**ME1 Malic enzyme, Gallus gallus**

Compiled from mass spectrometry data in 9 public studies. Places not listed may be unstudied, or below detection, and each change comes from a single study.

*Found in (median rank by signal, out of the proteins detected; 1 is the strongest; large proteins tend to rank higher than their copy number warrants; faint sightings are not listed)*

* liver	no. 18 of 5300 (1 study)
* brain	no. 1100 of 6300 (1 study)
* embryonic fibroblasts	no. 710 of 2300 (1 study)
* bursa of Fabricius (Gallus gallus with Reticuloendotheliosis virus)	no. 2300 of 5600 (1 study)
* midbrain	no. 2600 of 5800 (1 study)
* chondrogenic micromass culture	no. 3600 of 5900 (1 study)

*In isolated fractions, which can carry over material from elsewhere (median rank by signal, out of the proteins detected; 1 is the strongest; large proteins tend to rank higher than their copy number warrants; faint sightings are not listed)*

* pectoralis major muscle, sarcoplasmic reticulum	no. 360 of 1700 (1 study)

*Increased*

* day 15 vs day 1 of chondrogenic culture — chondrogenic micromass cultures from chicken embryonic limb bud chondroprogenitor cells — 11x (n=3)
* day 6 vs day 1 of chondrogenic culture — chondrogenic micromass cultures from chicken embryonic limb bud chondroprogenitor cells — 4.9x (n=3)

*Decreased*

* resilient vs susceptible birds, 48 h after H7N1 HPAIV infection — blood plasma of Ross 308 broiler chickens — quantified only in susceptible 48 h (n=2)

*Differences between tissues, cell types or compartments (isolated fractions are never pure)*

* migrasomes (collagen) vs cell body — Gallus gallus embryo cells — 1.4x lower (n=3)
* migrasomes (trypsin) vs cell body — Gallus gallus embryo cells — 1.6x lower (n=2)